Anionic metabolites in mouse 3T3-L1 cells differentiating in low glucose

3T3-L1 mouse preadipocytes were induced to differentiate with a standard adipogenic cocktail of insulin, dexamethasone and IBMX while kept in 1 mM glucose, well below the usual 25 mM. Polar metabolites were extracted with methanol and analysed by capillary electrophoresis mass spectrometry in negative mode, which captures organic acids, phosphorylated sugars and nucleotides. The study proposes that glucose-derived α-ketoglutarate activates the histone demethylase JMJD1A to switch on adipogenic genes.

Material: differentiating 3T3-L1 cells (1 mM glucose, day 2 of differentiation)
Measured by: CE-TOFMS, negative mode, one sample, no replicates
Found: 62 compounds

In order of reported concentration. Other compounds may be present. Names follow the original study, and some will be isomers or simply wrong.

| rank | metabolite |
| --- | --- |
| 1 | threo-3-Methylaspartic acid or Glutamic acid |
| 2 | ATP |
| 3 | Phosphoethanolamine |
| 4 | Lactic acid |
| 5 | 5-Oxoproline |
| 6 | GTP |
| 7 | UTP |
| 8 | 2-Oxoglutaric acid |
| 9 | Pyruvic acid |
| 10 | Citric acid |
| 11 | ADP |
| 12 | UDP-N-acetylglucosamine |
| 13 | CTP |
| 14 | Malic acid |
| 15 | Succinic acid |
| 16 | NAD+ |
| 17 | Pantothenic acid |
| 18 | Glycolic acid |
| 19 | CMP-N-acetylneuraminic acid |
| 20 | 2-Oxoisovaleric acid |
| 21 | N-Acetylneuraminic acid |
| 22 | O-Phosphoserine |
| 23 | Gluconic acid |
| 24 | UDP |
| 25 | Fumaric acid |
| 26 | NADPH |
| 27 | 2-Hydroxypentanoic acid |
| 28 | 3-Hydroxybutyric acid |
| 29 | AMP |
| 30 | GDP |
| 31 | CDP |
| 32 | Nonanoic acid |
| 33 | Threonic acid |
| 34 | N-Acetyl-beta-alanine |
| 35 | CoA |
| 36 | Levulinic acid |
| 37 | Malonic acid |
| 38 | Uric acid |
| 39 | 2-Hydroxyglutaric acid |
| 40 | cis-Aconitic acid |
| 41 | 6-Phosphogluconic acid |
| 42 | UMP |
| 43 | CMP |
| 44 | NADP+ |
| 45 | Heptanoic acid |
| 46 | Carbamoylaspartic acid |
| 47 | Glycerol 3-phosphate |
| 48 | Adipic acid |
| 49 | Hexanoic acid |
| 50 | UDP-glucuronic acid |
| 51 | Octanoic acid |
| 52 | Pentanoic acid or 3-Methylbutanoic acid |
| 53 | Folic acid |
| 54 | Phosphoenolpyruvic acid |
| 55 | 3-Phosphoglyceric acid |
| 56 | 3-Hydroxy-3-methylglutaric acid |
| 57 | Glutaric acid |
| 58 | Isethionic acid |
| 59 | GMP |
| 60 | dTTP |
| 61 | Acetyl-CoA |
| 62 | Azelaic acid |

Glutamate is the top signal, although this method cannot tell it apart from threo-3-methylaspartate. ATP far exceeds ADP and AMP, as expected in intact, energetically healthy cells. Among TCA cycle intermediates, 2-oxoglutarate (α-ketoglutarate) ranks above citrate, malate and succinate, which is relevant to the demethylase mechanism studied here.